## Drosophila melanogaster CG5793 CG5793, isoform B [Q9VDE2]

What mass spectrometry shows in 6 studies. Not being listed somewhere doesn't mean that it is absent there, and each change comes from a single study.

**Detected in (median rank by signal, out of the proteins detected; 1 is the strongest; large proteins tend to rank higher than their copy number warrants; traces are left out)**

- head	rank 1200 of 5300 (1 study)
- whole body	rank 1400 of 3100 (1 study)
- embryo	rank 1000 of 1600 (1 study)
- female reproductive tract	rank 1100 of 1700 (1 study)
- S2R+ cells	rank 2300 of 4200 (1 study)

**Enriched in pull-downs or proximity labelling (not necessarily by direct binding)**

- NeutrAvidin pull-downs of biotinylated proteins from fat body of Drosophila melanogaster larvae 6 h after wing imaginal disc ablation | Golgi Mgat2-TurboID vs cytosolic V5-TurboID labeling | 10-fold (n=3)
- NeutrAvidin pull-downs of biotinylated proteins from fat body of Drosophila melanogaster larvae 6 h after wing imaginal disc ablation | ER BirA*G3-ER vs cytosolic V5-TurboID labeling | 19-fold (n=3)